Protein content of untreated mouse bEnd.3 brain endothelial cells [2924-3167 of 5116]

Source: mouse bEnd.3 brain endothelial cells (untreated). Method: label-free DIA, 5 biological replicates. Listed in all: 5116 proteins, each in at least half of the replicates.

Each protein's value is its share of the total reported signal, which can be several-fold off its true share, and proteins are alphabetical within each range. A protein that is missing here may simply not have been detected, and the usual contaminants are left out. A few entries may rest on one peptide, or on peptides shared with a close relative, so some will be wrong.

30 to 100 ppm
gene name	protein
Abcd4	Lysosomal cobalamin transporter ABCD4
Abhd10	Palmitoyl-protein thioesterase ABHD10, mitochondrial
Acox3	Peroxisomal acyl-coenzyme A oxidase 3
Adgrl2	Adhesion G protein-coupled receptor L2
Afg3l2	Mitochondrial inner membrane m-AAA protease component AFG3L2
Alcam	CD166 antigen
Aldh1l2	Mitochondrial 10-formyltetrahydrofolate dehydrogenase
Anapc4	Anaphase-promoting complex subunit 4
Anapc5	Anaphase-promoting complex subunit 5
Ankle2	Ankyrin repeat and LEM domain-containing protein 2
Ankmy2	Ankyrin repeat and MYND domain-containing protein 2
Ankrd46	Ankyrin repeat domain-containing protein 46
Ap3s1	AP-3 complex subunit sigma-1
Apaf1	Apoptotic protease-activating factor 1
App	Amyloid-beta precursor protein
Arfgef1	Brefeldin A-inhibited guanine nucleotide-exchange protein 1
Ascc3	Activating signal cointegrator 1 complex subunit 3
Asf1a	Histone chaperone ASF1A
Atg16l1	Autophagy-related protein 16-1
Atp6ap1	V-type proton ATPase subunit S1
Aup1	Lipid droplet-regulating VLDL assembly factor AUP1
Bad	Bcl2-associated agonist of cell death
Bag5	BAG family molecular chaperone regulator 5
Bloc1s4	Biogenesis of lysosome-related organelles complex 1 subunit 4
Bola1	BolA-like protein 1
Bysl	Bystin
Ca7	Carbonic anhydrase 7
Cbl	E3 ubiquitin-protein ligase CBL
Ccdc25	Coiled-coil domain-containing protein 25
Cemip2	Cell surface hyaluronidase
Cfap20	Cilia- and flagella-associated protein 20
Chlsn	Cholesin
Cmpk2	UMP-CMP kinase 2, mitochondrial
Cog2	Conserved oligomeric Golgi complex subunit 2
Cog7	Conserved oligomeric Golgi complex subunit 7
Copz2	Coatomer subunit zeta-2
Cox15	Heme A synthase COX15
Cpox	Oxygen-dependent coproporphyrinogen-III oxidase, mitochondrial
Cpsf7	Cleavage and polyadenylation specificity factor subunit 7
Crlf3	Cytokine receptor-like factor 3
Cryzl1	Quinone oxidoreductase-like protein 1
Csgalnact1	Chondroitin sulfate N-acetylgalactosaminyltransferase 1
Ctc1	CST complex subunit CTC1
Cyria	CYFIP-related Rac1 interactor A
Daam1	Disheveled-associated activator of morphogenesis 1
Dab2ip	Disabled homolog 2-interacting protein
Dag1	Dystroglycan 1
Dctn5	Dynactin subunit 5
Dcun1d5	DCN1-like protein 5
Ddx18	ATP-dependent RNA helicase DDX18
Dhrsx	Polyprenol dehydrogenase
Diaph1	Protein diaphanous homolog 1
Dis3l2	DIS3-like exonuclease 2
Dnajc19	Mitochondrial import inner membrane translocase subunit TIM14
Dpf2	Zinc finger protein ubi-d4
Dph6	Diphthine--ammonia ligase
Ednrb	Endothelin receptor type B
Ehbp1l1	EH domain-binding protein 1-like protein 1
Ei24	Etoposide-induced protein 2.4
Elac2	Zinc phosphodiesterase ELAC protein 2
Elovl1	Very long chain fatty acid elongase 1
Elp3	Elongator complex protein 3
Elp4	Elongator complex protein 4
Epn2	Epsin-2
Exosc10	Exosome complex component 10
Fam120c	Constitutive coactivator of PPAR-gamma-like protein 2
Fam168a	Protein FAM168A
Fam171a2	Protein FAM171A2
Fbxo4	F-box only protein 4
Fbxo7	F-box only protein 7
Focad	Focadhesin
Gale	UDP-glucose 4-epimerase
Get1	Guided entry of tail-anchored proteins factor 1
Gfod1	Glucose-fructose oxidoreductase domain-containing protein 1
Gid8	Glucose-induced degradation protein 8 homolog
Gigyf2	GRB10-interacting GYF protein 2
Gimap8	GTPase IMAP family member 8
Gmds	GDP-mannose 4,6 dehydratase
Gmppa	Mannose-1-phosphate guanylyltransferase regulatory subunit alpha
Golga5	Golgin subfamily A member 5
Golt1b	Vesicle transport protein GOT1B
Grsf1	G-rich sequence factor 1
Gstt2	Glutathione S-transferase theta-2
Gstz1	Maleylacetoacetate isomerase
Hacd2	Very-long-chain (3R)-3-hydroxyacyl-CoA dehydratase 2
Hccs	Holocytochrome c-type synthase
Hdac6	Protein deacetylase HDAC6
Hells	Lymphocyte-specific helicase
Helz2	3'-5' exoribonuclease HELZ2
Hemk2	Methyltransferase HEMK2
Hibch	3-hydroxyisobutyryl-CoA hydrolase, mitochondrial
Hnrnpc	Heterogeneous nuclear ribonucleoproteins C1/C2
Idi1	Isopentenyl-diphosphate Delta-isomerase 1
Ifit3	Interferon-induced protein with tetratricopeptide repeats 3
Inpp5f	Phosphatidylinositide phosphatase SAC2
Ints1	Integrator complex subunit 1
Iqsec1	IQ motif and SEC7 domain-containing protein 1
Ireb2	Iron-responsive element-binding protein 2
Itga2	Integrin alpha-2
Jagn1	Protein jagunal homolog 1
Kank2	KN motif and ankyrin repeat domain-containing protein 2
Kdr	Vascular endothelial growth factor receptor 2
Kdsr	3-ketodihydrosphingosine reductase
Keap1	Kelch-like ECH-associated protein 1
Leo1	RNA polymerase-associated protein LEO1
Lgals8	Galectin-8
Lipa	Lysosomal acid lipase/cholesteryl ester hydrolase
Lypla2	Acyl-protein thioesterase 2
Lysmd2	LysM and putative peptidoglycan-binding domain-containing protein 2
Maip1	m-AAA protease-interacting protein 1, mitochondrial
Mcat	Malonyl-CoA-acyl carrier protein transacylase, mitochondrial
Med12	Mediator of RNA polymerase II transcription subunit 12
Mia3	Transport and Golgi organization protein 1 homolog
Micu1	Calcium uptake protein 1, mitochondrial
Mindy3	Ubiquitin carboxyl-terminal hydrolase MINDY-3
Mpi	Mannose-6-phosphate isomerase
Mri1	Methylthioribose-1-phosphate isomerase
Mrpl13	Large ribosomal subunit protein uL13m
Mrpl17	Large ribosomal subunit protein bL17m
Mrpl28	Large ribosomal subunit protein bL28m
Mrps17	Small ribosomal subunit protein uS17m
Mrps18a	Large ribosomal subunit protein mL66
Mrps21	Small ribosomal subunit protein bS21m
Mrps25	Small ribosomal subunit protein mS25
Mrps28	Small ribosomal subunit protein bS1m
Mtmr6	Phosphatidylinositol-3,5-bisphosphate 3-phosphatase MTMR6
Mtnd4	NADH-ubiquinone oxidoreductase chain 4
Mtnd5	NADH-ubiquinone oxidoreductase chain 5
Myo6	Unconventional myosin-VI
Ndufa2	NADH dehydrogenase [ubiquinone] 1 alpha subcomplex subunit 2
Ndufs4	NADH dehydrogenase [ubiquinone] iron-sulfur protein 4, mitochondrial
Nelfe	Negative elongation factor E
Nhsl2	NHS-like protein 2
Nqo2	Ribosyldihydronicotinamide dehydrogenase [quinone]
Nr2f2	COUP transcription factor 2
Nt5dc3	5'-nucleotidase domain-containing protein 3
Nudt9	ADP-ribose pyrophosphatase, mitochondrial
Nup188	Nucleoporin NUP188
Nup50	Nuclear pore complex protein Nup50
Opa3	Optic atrophy 3 protein homolog
Ormdl3	ORM1-like protein 3
Pafah1b3	Platelet-activating factor acetylhydrolase IB subunit alpha1
Pak1ip1	p21-activated protein kinase-interacting protein 1
Parn	Poly(A)-specific ribonuclease PARN
Parp9	Protein mono-ADP-ribosyltransferase PARP9
Pdcl	Phosducin-like protein
Pde6d	Retinal rod rhodopsin-sensitive cGMP 3',5'-cyclic phosphodiesterase subunit delta
Pik3r1	Phosphatidylinositol 3-kinase regulatory subunit alpha
Pik3r4	Phosphoinositide 3-kinase regulatory subunit 4
Pir	Pirin
Pisd	Phosphatidylserine decarboxylase proenzyme, mitochondrial
Pkn2	Serine/threonine-protein kinase N2
Plrg1	Pleiotropic regulator 1
Pofut2	GDP-fucose protein O-fucosyltransferase 2
Pold1	DNA polymerase delta catalytic subunit
Ppa2	Inorganic pyrophosphatase 2, mitochondrial
Ppig	Peptidyl-prolyl cis-trans isomerase G
Ppox	Protoporphyrinogen oxidase
Prex1	Phosphatidylinositol 3,4,5-trisphosphate-dependent Rac exchanger 1 protein
Prkch	Protein kinase C eta type
Prpf3	U4/U6 small nuclear ribonucleoprotein Prp3
Prpsap2	Phosphoribosyl pyrophosphate synthase-associated protein 2
Prrc1	Protein PRRC1
Psme3ip1	PSME3-interacting protein
Psme4	Proteasome activator complex subunit 4
Ptgr3	Prostaglandin reductase-3
Ptpmt1	Phosphatidylglycerophosphatase and protein-tyrosine phosphatase 1
Ptpn18	Tyrosine-protein phosphatase non-receptor type 18
Ptpra	Receptor-type tyrosine-protein phosphatase alpha
Rab23	Ras-related protein Rab-23
Rab27a	Ras-related protein Rab-27A
Rabac1	Prenylated Rab acceptor protein 1
Rabgap1	Rab GTPase-activating protein 1
Rad50	DNA repair protein RAD50
Rbbp5	Retinoblastoma-binding protein 5
Rbsn	Rabenosyn-5
Rfc3	Replication factor C subunit 3
Rfc4	Replication factor C subunit 4
Rimoc1	RAB7A-interacting MON1-CCZ1 complex subunit 1
Rock1	Rho-associated protein kinase 1
Rpa2	Replication protein A 32 kDa subunit
Rpe	Ribulose-phosphate 3-epimerase
Rufy1	RUN and FYVE domain-containing protein 1
Rwdd4	RWD domain-containing protein 4
Scrib	Protein scribble homolog
Scrn2	Secernin-2
Sdf2l1	Stromal cell-derived factor 2-like protein 1
Seh1l	Nucleoporin SEH1
Selenot	Thioredoxin reductase-like selenoprotein T
Senp3	Sentrin-specific protease 3
Sf3b6	Splicing factor 3B subunit 6
Slc12a2	Solute carrier family 12 member 2
Smap1	Stromal membrane-associated protein 1
Snrpc	U1 small nuclear ribonucleoprotein C
Snx17	Sorting nexin-17
Srbd1	S1 RNA-binding domain-containing protein 1
Srek1	Splicing regulatory glutamine/lysine-rich protein 1
Stn1	CST complex subunit STN1
Synj1	Synaptojanin-1
Tacc2	Transforming acidic coiled-coil-containing protein 2
Tanc1	Protein TANC1
Taok1	Serine/threonine-protein kinase TAO1
Tatdn1	Deoxyribonuclease TATDN1
Tbc1d22a	TBC1 domain family member 22A
Tbc1d4	TBC1 domain family member 4
Tbl1x	F-box-like/WD repeat-containing protein TBL1X
Tcaf2	TRPM8 channel-associated factor 2
Tgfbr2	TGF-beta receptor type-2
Thoc3	THO complex subunit 3
Thsd1	Thrombospondin type-1 domain-containing protein 1
Tial1	Nucleolysin TIAR
Timm17a	Mitochondrial import inner membrane translocase subunit Tim17-A
Tmem106b	Transmembrane protein 106B
Tmem11	Transmembrane protein 11, mitochondrial
Tmem126a	Transmembrane protein 126A
Tmem263	Transmembrane protein 263
Tnfrsf23	Tumor necrosis factor receptor superfamily member 23
Tnrc6a	Trinucleotide repeat-containing gene 6A protein
Tom1	Target of Myb1 membrane trafficking protein
Tram1	Translocating chain-associated membrane protein 1
Trappc5	Trafficking protein particle complex subunit 5
Trim56	E3 ubiquitin-protein ligase TRIM56
Tsc1	Hamartin
Tspan6	Tetraspanin-6
Ttc7b	Tetratricopeptide repeat protein 7B
Txndc15	Thioredoxin domain-containing protein 15
Uaca	Uveal autoantigen with coiled-coil domains and ankyrin repeats
Ube2o	(E3-independent) E2 ubiquitin-conjugating enzyme UBE2O
Ubr1	E3 ubiquitin-protein ligase UBR1
Ubr2	E3 ubiquitin-protein ligase UBR2
Uckl1	Uridine-cytidine kinase-like 1
Uhrf2	E3 ubiquitin-protein ligase UHRF2
Vamp8	Vesicle-associated membrane protein 8
Vcpip1	Deubiquitinating protein VCPIP1
Vrk1	Serine/threonine-protein kinase VRK1
Vrk2	Serine/threonine-protein kinase VRK2
Vwa8	von Willebrand factor A domain-containing protein 8
Washc4	WASH complex subunit 4
Wdr82	WD repeat-containing protein 82
Xpo4	Exportin-4
Xpo7	Exportin-7
Yars2	Tyrosine--tRNA ligase, mitochondrial
Yipf3	Protein YIPF3
Zer1	Protein zer-1 homolog